== Mus musculus Myosin-9 (Myh9) (entries 1 to 245 of 737) ==

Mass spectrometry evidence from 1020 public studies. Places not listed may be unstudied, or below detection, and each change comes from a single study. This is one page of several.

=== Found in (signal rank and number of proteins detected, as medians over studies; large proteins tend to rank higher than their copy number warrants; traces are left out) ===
  E0771 cells  rank 1 of 6000 (1 study)
  mesangial cells  rank 1 of 3500 (1 study)
  cardiac endothelial cells  rank 1 of 2100 (1 study)
  preosteoclasts  rank 2 of 5600 (1 study)
  activated CD4+ T cells  rank 2 of 4600 (2 studies)
  hepatocellular carcinoma tumor  rank 1 of 1100 (1 study)
  alveolar macrophages  rank 2 of 4000 (1 study)
  reprogrammed hepatocytes  rank 2 of 3800 (1 study)
  KPK cells  rank 2 of 3700 (1 study)
  lung fibroblasts  rank 3 of 7100 (1 study)
  lymph node T cells  rank 3 of 7000 (1 study)
  MutuDC cells  rank 3 of 6400 (1 study)
  Hoxb8-FL cells  rank 2 of 2600 (1 study)
  skin fibroblasts  rank 3 of 5400 (1 study)
  pericytes  rank 3 of 5000 (1 study)
  pulmonary artery smooth muscle cells  rank 2 of 2200 (1 study)
  dorsal root ganglion macrophages  rank 2 of 1900 (1 study)
  B16-F10 cells  rank 4 of 7400 (1 study)
  induced regulatory T cells  rank 3 of 3800 (1 study)
  colon epithelium (Mus musculus with Citrobacter rodentium)  rank 4 of 6300 (1 study)
  AML cells  rank 4 of 5600 (1 study)
  podocytes  rank 4 of 5500 (2 studies)
  LLC cells  rank 4 of 5500 (1 study)
  iKras PDAC cells  rank 4 of 5100 (1 study)
  fibroblasts  rank 4 of 6400 (2 studies, 4 to 5)
  glomeruli  rank 6 of 9700 (1 study)
  kidney medullary cells  rank 4 of 4200 (1 study)
  CLU177 cells  rank 4 of 4100 (1 study)
  MH22a cells  rank 5 of 6300 (1 study)
  glomerular endothelial cells  rank 4 of 4000 (1 study)
  alveolar type 2 cells  rank 4 of 3700 (1 study)
  naive CD4+ T cells  rank 4 of 3500 (4 studies, 2 to 8)
  dendritic cells  rank 2 of 560 (1 study)
  blood progenitor cells  rank 8 of 8300 (1 study)
  B cells  rank 7 of 6000 (3 studies, 2 to 11)
  muscle satellite cells  rank 5 of 2700 (1 study)
  blood basophils  rank 6 of 3700 (1 study)
  bone marrow-derived dendritic cells (Mus musculus with Murine coronavirus)  rank 5 of 2600 (1 study)
  spinal cord neural stem cells  rank 8 of 5400 (1 study)
  lung tumor  rank 8 of 5000 (2 studies, 7 to 9)
  monocytic MDSCs  rank 5 of 1900 (1 study)
  T cells  rank 8 of 5100 (4 studies, 6 to 120)
  bone marrow monocytes  rank 8 of 4100 (1 study)
  lung neutrophils  rank 8 of 4000 (2 studies, 5 to 11)
  CD4+ T cells  rank 10 of 6100 (9 studies, middle half 5 to 59)
  spleen B cells  rank 10 of 5900 (2 studies, 9 to 11)
  activated B cells  rank 12 of 7800 (2 studies, 2 to 21)
  cortical astrocytes  rank 8 of 3900 (2 studies, 6 to 11)
  Th2 cells  rank 12 of 7200 (2 studies, 9 to 15)
  distal colon  rank 11 of 6000 (1 study)
  peritoneal exudate cells  rank 10 of 4700 (1 study)
  KP-1 cells  rank 9 of 3600 (1 study)
  proximal colon  rank 12 of 5900 (1 study)
  lineage-negative bone marrow cells  rank 10 of 4000 (1 study)
  TtT/GF cells  rank 7 of 2000 (1 study)
  MPC3 cells  rank 8 of 2500 (1 study)
  liver sinusoidal endothelial cells  rank 13 of 6500 (1 study)
  abscess interface (Mus musculus with Staphylococcus aureus)  rank 8 of 2200 (1 study)
  Ba/F3 cells  rank 12 of 4900 (3 studies, 7 to 17)
  ML-1 cells  rank 15 of 7000 (1 study)
  bone marrow neutrophils  rank 11 of 3700 (4 studies, 9 to 20)
  embryo head  rank 16 of 7400 (1 study)
  naive CD8+ T cells  rank 13 of 4700 (2 studies, 6 to 20)
  sublingual gland  rank 12 of 3900 (1 study)
  bone marrow inflammatory monocytes  rank 16 of 6700 (1 study)
  NIH-3T3 cells  rank 13 of 4300 (9 studies, middle half 7 to 26)
  B16 cells  rank 15 of 5600 (1 study)
  pancreatic ductal adenocarcinoma xenograft (Homo sapiens with Mus musculus)  rank 11 of 2800 (1 study)
  posterior presomitic mesoderm  rank 18 of 7400 (1 study)
  activated splenocytes  rank 16 of 5000 (1 study)
  anterior presomitic mesoderm  rank 20 of 7500 (1 study)
  bone marrow myeloid cells  rank 4 of 300 (1 study)
  colon epithelial cells  rank 16 of 4700 (5 studies, 3 to 280)
  NCU10K cells  rank 14 of 3600 (1 study)
  LM3 cells  rank 18 of 5800 (1 study)
  kidney abscess (Mus musculus with Staphylococcus aureus)  rank 11 of 2100 (1 study)
  preMegE bone marrow progenitors  rank 16 of 4200 (1 study)
  intestinal organoids  rank 17 of 4600 (3 studies, 11 to 160)
  gastric epithelial cells  rank 17 of 4400 (1 study)
  splenic CD4+ T cells  rank 11 of 1700 (1 study)
  myeloid-derived suppressor cells  rank 5 of 340 (1 study)
  cortical thymic epithelial cells  rank 15 of 2900 (1 study)
  somites  rank 24 of 7500 (1 study)
  spleen T cells  rank 16 of 3300 (1 study)
  T-cell blasts  rank 18 of 4100 (1 study)
  liver endothelial cells  rank 18 of 4100 (1 study)
  kidney glomerulus  rank 27 of 8800 (1 study)
  cytotoxic T cells  rank 24 of 6600 (5 studies, 12 to 25)
  Th17 cells  rank 20 of 4600 (2 studies, 8 to 33)
  J774A.1 macrophages  rank 3 of 98 (1 study)
  diaphragm  rank 24 of 6100 (1 study)
  colonic mucus  rank 12 of 1500 (1 study)
  kidney cortex  rank 13 of 1800 (1 study)
  femur  rank 25 of 6200 (1 study)
  lymph node fibroblastic reticular cells  rank 17 of 2800 (1 study)
  osteoclasts  rank 19 of 3400 (1 study)
  bone marrow pro/pre-B cells  rank 21 of 4200 (1 study)
  lung endothelial cells  rank 10 of 900 (1 study)
  blood myeloid cells  rank 27 of 6000 (1 study)
  lung tumor-derived cells  rank 15 of 1800 (1 study)
  EpH4 cells  rank 15 of 1800 (1 study)
  MC3T3 cells  rank 8 of 480 (1 study)
  C2C12 cells  rank 28 of 6100 (2 studies, 17 to 40)
  kidney (Mus musculus with Mouse kidney parvovirus)  rank 17 of 2100 (1 study)
  spleen  rank 29 of 6100 (13 studies, middle half 5 to 58)
  pelvis  rank 30 of 6100 (1 study)
  synovial fluid  rank 17 of 2000 (1 study)
  lung  rank 28 of 5000 (22 studies, middle half 11 to 82)
  embryonic fibroblasts  rank 28 of 4800 (26 studies, middle half 4 to 59)
  Hoxb8-derived neutrophils  rank 25 of 3900 (1 study)
  submandibular gland  rank 25 of 3900 (1 study)
  colon (Mus musculus with Citrobacter rodentium)  rank 28 of 4700 (1 study)
  hematopoietic stem cells  rank 16 of 1500 (3 studies, 2 to 49)
  liver-recruited macrophages  rank 28 of 4600 (1 study)
  forearm bone  rank 33 of 6400 (1 study)
  intestinal villus  rank 14 of 1000 (1 study)
  bone marrow-derived dendritic cells  rank 24 of 2900 (2 studies, 8 to 39)
  peritoneal mast cells  rank 30 of 4700 (1 study)
  calvarial osteoblasts  rank 31 of 4800 (1 study)
  cecum  rank 30 of 4200 (1 study)
  colon enterocytes  rank 18 of 1500 (1 study)
  colon crypt stem cells  rank 19 of 1600 (1 study)
  intestinal crypt (Paneth cell-enriched)  rank 15 of 1000 (1 study)
  fetal liver HSPCs  rank 30 of 3800 (1 study)
  colon absorptive progenitor cells  rank 20 of 1600 (1 study)
  tenocytes  rank 39 of 6200 (1 study)
  cerebral microvessels  rank 24 of 2300 (1 study)
  back skin dermis  rank 22 of 1900 (1 study)
  heart endothelial cells  rank 15 of 820 (1 study)
  glomerulus  rank 34 of 4200 (5 studies, 5 to 63)
  spermatogonia  rank 40 of 5900 (2 studies, 19 to 62)
  skeletal muscle endothelial cells  rank 15 of 810 (1 study)
  periodontal ligament  rank 12 of 500 (1 study)
  mIMCD-3 cells  rank 39 of 5100 (2 studies, 2 to 76)
  spinal cord stem cell cultures  rank 39 of 4900 (1 study)
  ileum  rank 23 of 1600 (3 studies, 7 to 42)
  preCFU-E bone marrow progenitors  rank 39 of 4400 (1 study)
  spinal cord macrophages  rank 54 of 8400 (1 study)
  CD8+ T cells  rank 48 of 6500 (15 studies, middle half 19 to 100)
  bEnd.3 cells  rank 46 of 5300 (2 studies, 2 to 91)
  primary myoblasts  rank 46 of 5000 (2 studies, 31 to 60)
  NSC-34 cells  rank 51 of 6300 (1 study)
  colon secretory progenitor cells  rank 22 of 1100 (1 study)
  orthotopic ovarian tumor  rank 20 of 930 (1 study)
  colon  rank 38 of 3300 (12 studies, middle half 30 to 130)
  natural killer cells  rank 46 of 4600 (2 studies, 8 to 85)
  tendon  rank 33 of 2300 (3 studies, 17 to 200)
  skin  rank 36 of 2600 (4 studies, 27 to 260)
  back skin  rank 42 of 3600 (1 study)
  RAW264.7 cells (Mus musculus with Streptococcus suis)  rank 39 of 2800 (1 study)
  calvaria  rank 53 of 4600 (1 study)
  3T3-L1 adipocytes  rank 43 of 3000 (1 study)
  MIN6 cells  rank 60 of 5600 (2 studies, 31 to 89)
  mast cells  rank 65 of 6600 (1 study)
  thoracic aorta  rank 54 of 4400 (2 studies, 48 to 61)
  intestinal crypts  rank 51 of 3800 (2 studies, 29 to 73)
  colon tuft cells  rank 24 of 830 (1 study)
  jejunum  rank 58 of 4500 (4 studies, 5 to 110)
  lacrimal gland  rank 33 of 1500 (1 study)
  intestine  rank 68 of 6000 (4 studies, 8 to 230)
  forepaw  rank 52 of 3500 (1 study)
  PMJ2-R cells  rank 17 of 370 (1 study)
  LSK hematopoietic stem and progenitor cells  rank 35 of 1500 (1 study)
  granulosa cells  rank 51 of 3200 (1 study)
  type II pneumocytes  rank 37 of 1600 (1 study)
  ear dermis  rank 41 of 2000 (1 study)
  J774A.1 cells (Mus musculus with Mycobacterium smegmatis)  rank 20 of 430 (1 study)
  cortico-hippocampal neurons  rank 61 of 3800 (1 study)
  thymus  rank 91 of 7800 (3 studies, 5 to 100)
  muscle stem cells  rank 79 of 5900 (2 studies, 23 to 140)
  head  rank 80 of 5800 (1 study)
  Hoxb8-derived macrophages  rank 76 of 5100 (2 studies, 75 to 76)
  cortical projection neurons  rank 40 of 1400 (1 study)
  pancreatic cancer organoids  rank 77 of 5100 (1 study)
  ileum (Mus musculus with Schistosoma mansoni)  rank 37 of 1100 (1 study)
  γδT17 cells  rank 91 of 6100 (1 study)
  cultured microglia  rank 100 of 7000 (1 study)
  bone marrow-derived macrophages  rank 72 of 3600 (13 studies, middle half 9 to 140)
  bone marrow  rank 63 of 2600 (5 studies, 8 to 100)
  Y1 cells  rank 73 of 3400 (1 study)
  pre-B cells  rank 70 of 3000 (2 studies, 38 to 100)
  cortical GFP-negative cells  rank 81 of 3900 (2 studies, 62 to 100)
  RAW264.7 cells  rank 80 of 3800 (6 studies, 28 to 270)
  small cell lung cancer cells  rank 100 of 5700 (1 study)
  bone marrow stromal cells  rank 39 of 800 (1 study)
  kidney  rank 96 of 4800 (28 studies, middle half 32 to 240)
  immortalized macrophages  rank 82 of 3400 (2 studies, 19 to 140)
  lens fiber cells  rank 67 of 2300 (1 study)
  macrophages  rank 100 of 5500 (2 studies, 100 to 110)
  AML12 cells  rank 91 of 4100 (3 studies, 5 to 160)
  Hoxb8 progenitor cells  rank 99 of 4800 (1 study)
  lung adenocarcinoma cells  rank 110 of 5500 (1 study)
  blastocyst  rank 96 of 4200 (5 studies, 18 to 410)
  Renca cells  rank 46 of 920 (1 study)
  Pfa1 cells  rank 100 of 4100 (1 study)
  intestinal epithelial cells  rank 140 of 7300 (1 study)
  epididymal white adipose tissue  rank 110 of 4800 (5 studies, 12 to 490)
  nucleus pulposus  rank 110 of 4300 (1 study)
  trachea  rank 60 of 1300 (1 study)
  1-cell embryo  rank 76 of 2000 (2 studies, 74 to 77)
  mammary tumor cells  rank 89 of 2800 (2 studies, 24 to 150)
  tail tendon  rank 82 of 2300 (1 study)
  prefrontal cortex  rank 130 of 5600 (4 studies, 88 to 290)
  cochlea  rank 64 of 1300 (1 study)
  small intestine  rank 130 of 5200 (3 studies, 95 to 250)
  splenic red pulp macrophages  rank 140 of 6400 (1 study)
  germinal vesicle oocytes  rank 110 of 3800 (2 studies, 64 to 160)
  4-cell embryo  rank 75 of 1700 (4 studies, 69 to 290)
  metaphase II oocytes  rank 74 of 1600 (1 study)
  J774A.1 cells  rank 100 of 3200 (2 studies, 19 to 190)
  CGR8 cells  rank 140 of 6000 (1 study)
  stomach  rank 160 of 7700 (3 studies, 67 to 310)
  leukemia stem cells  rank 150 of 6100 (2 studies, 100 to 190)
  large intestine  rank 160 of 7300 (1 study)
  C2C12 myotubes  rank 120 of 3700 (4 studies, 11 to 200)
  2-cell embryo  rank 82 of 1800 (2 studies, 75 to 89)
  8-cell embryo  rank 84 of 1900 (4 studies, 69 to 310)
  lens  rank 110 of 3100 (2 studies, 76 to 140)
  embryo  rank 150 of 5400 (2 studies, 27 to 270)
  pancreatic cancer cells  rank 170 of 7100 (1 study)
  ovary  rank 170 of 6900 (2 studies, 37 to 300)
  RIL-175 cells  rank 93 of 1900 (1 study)
  intestinal dendritic cells  rank 52 of 580 (1 study)
  cornea (Mus musculus with Homo sapiens)  rank 63 of 830 (1 study)
  gonadal white adipocytes  rank 190 of 7600 (1 study)
  pancreatic epithelial cells  rank 170 of 5400 (1 study)
  cornea  rank 74 of 1000 (2 studies, 61 to 86)
  marginal zone B cells  rank 170 of 4900 (1 study)
  splenic marginal zone B cells  rank 170 of 4900 (1 study)
  intestinal smooth muscle  rank 74 of 960 (1 study)
  activated T cells  rank 120 of 2300 (1 study)
  hematopoietic progenitor cells  rank 200 of 6600 (1 study)
  immortalized bone marrow-derived macrophages  rank 160 of 4400 (5 studies, 32 to 450)
  humerus  rank 39 of 240 (1 study)
  cortical neurons (Mus musculus with West Nile virus)  rank 180 of 4800 (1 study)
  hepatoma cells  rank 240 of 8600 (1 study)
  superior mesenteric artery  rank 130 of 2400 (1 study)
  neural stem cells  rank 160 of 3600 (4 studies, 8 to 970)
  aortic arch  rank 110 of 1700 (3 studies, 11 to 420)
  hippocampal slice culture  rank 110 of 1800 (1 study)
  cancer-associated fibroblasts  rank 200 of 5500 (1 study)
  sperm  rank 180 of 4200 (3 studies, 16 to 1500)
  neocortex  rank 200 of 5100 (1 study)
  brain endothelial cells  rank 160 of 3100 (7 studies, 13 to 220)
  bone marrow-derived macrophages (Mus musculus with Mycobacterium avium)  rank 140 of 2100 (1 study)